Title: Sus scrofa AARS2 Alanine--tRNA ligase

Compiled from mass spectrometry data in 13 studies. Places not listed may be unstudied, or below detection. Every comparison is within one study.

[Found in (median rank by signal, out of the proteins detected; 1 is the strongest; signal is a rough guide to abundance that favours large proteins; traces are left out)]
anterior pituitary cells: no. 940 of 6400 (1 study)
granulosa cells: no. 760 of 3700 (2 studies, 560 to 960)
pancreas: no. 1200 of 6000 (1 study)
right ventricle: no. 1400 of 5000 (1 study)
left ventricle: no. 1400 of 5000 (1 study)
right atrium: no. 1600 of 5200 (1 study)
left atrium: no. 1600 of 5200 (1 study)
cecum: no. 1700 of 3500 (1 study)
stomach pylorus: no. 1700 of 3000 (1 study)
heart left ventricle: no. 1800 of 3500 (1 study)
ileum: no. 1800 of 3300 (1 study)
duodenum: no. 2100 of 3500 (1 study)
distal colon: no. 2100 of 3200 (1 study)
liver: no. 2800 of 5600 (1 study)
pituitary gland: no. 3100 of 6400 (1 study)
kidney: no. 2300 of 3300 (1 study)
cerebral cortex: no. 2800 of 4600 (1 study)
endometrium: no. 3100 of 5100 (1 study)
caudate nucleus: no. 3100 of 5100 (1 study)
longissimus dorsi muscle: no. 3200 of 5100 (1 study)

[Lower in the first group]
longissimus dorsi muscle of small-body Lijiang pigs; 6 months vs 0 months old, small-body Lijiang pigs: 2.1x (n=3)